## At1g56220 (Dormancy-associated protein homolog 3), Arabidopsis thaliana

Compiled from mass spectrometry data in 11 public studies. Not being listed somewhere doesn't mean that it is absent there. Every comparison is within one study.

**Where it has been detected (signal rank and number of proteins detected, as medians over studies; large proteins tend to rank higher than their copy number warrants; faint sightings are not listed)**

• seedling [no. 3000 of 6300 (3 studies, 1300 to 3200)]

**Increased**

• leaves of hydroponically grown Arabidopsis thaliana Col-0 wild-type plants; cold (5 °C, 7 days) at low light vs 20 °C at standard light, both with dexamethasone: 5.5×
• leaves of hydroponically grown Arabidopsis thaliana Col-0 wild-type plants; cold (5 °C, 7 days) in the dark vs 20 °C at standard light, both with dexamethasone: 13×
• leaves of hydroponically grown Arabidopsis thaliana plants carrying dexamethasone-inducible HvCKX2 (DEX:CKX); cold (5 °C, 7 days) in the dark vs 20 °C at standard light, both with dexamethasone: 3.1×
• Arabidopsis thaliana Col-0 plants; carbon starvation vs control with carbon: 2.8× (n=4)
• Arabidopsis thaliana plants; carbon starvation vs control with carbon, in atg5 knockout: 2.1× (n=4)
• Arabidopsis thaliana plants; carbon starvation vs control with carbon, in atg7 knockout: 2.7× (n=4)
• Arabidopsis thaliana plants; carbon starvation vs control with carbon, in atg8 nine-gene mutant: 3.8× (n=4)

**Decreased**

• leaves of mature rosette of Arabidopsis thaliana; ciaf1-1 mutant vs wild type Col-0: 1.4× (n=2)
• Arabidopsis thaliana Col-0 plants; nitrogen starvation vs control with nitrogen: 2.3× (n=4)

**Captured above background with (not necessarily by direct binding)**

• transgenic Arabidopsis thaliana seedlings expressing TurboID fusions, grown 16 days on 14N or 15N medium; BIN2-YFP-TurboID vs YFP-YFP-TurboID proximity labeling: 11× (n=2)
• streptavidin pull-downs from biotin-treated 7-day-old Arabidopsis thaliana seedlings; GBPL3-TurboID-3HA pull-down vs wild-type control pull-down: quantified only in GBPL3 bait (n=2)
• biotin-labelled streptavidin pull-downs from transgenic Arabidopsis thaliana seedlings expressing nuclear TurboID-YFP; histone H2B-TurboID pull-down vs nuclear TurboID-YFP control: 3.9× (n=3)
• streptavidin pull-downs from biotin-treated Arabidopsis thaliana seedlings expressing TurboID fusions; RSB-TurboID pull-down vs YFP-TurboID control: 2.9× (n=3)

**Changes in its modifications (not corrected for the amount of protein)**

• K60 ubiquitination (K-ε-GG) (Q8LD26): 10-day-old Arabidopsis thaliana seedlings; dexamethasone (10 µM, 6 h, VND7 induction) vs mock, in VND7-VP16-GR line: 1.8× lower (n=4)